## Interferon gamma inducible protein 16 (IFI16) in Chlorocebus sabaeus

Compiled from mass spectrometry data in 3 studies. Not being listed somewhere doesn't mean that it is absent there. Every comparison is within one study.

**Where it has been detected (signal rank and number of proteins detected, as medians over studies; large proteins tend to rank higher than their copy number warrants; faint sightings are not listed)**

- COS-7 cells  no. 720 of 7900 (1 study)
- Vero E6 cells (Chlorocebus sabaeus with Severe acute respiratory syndrome coronavirus 2)  no. 1700 of 5200 (2 studies, 1000 to 2500)
- Vero E6 cells  no. 2300 of 5100 (2 studies, 1900 to 2600)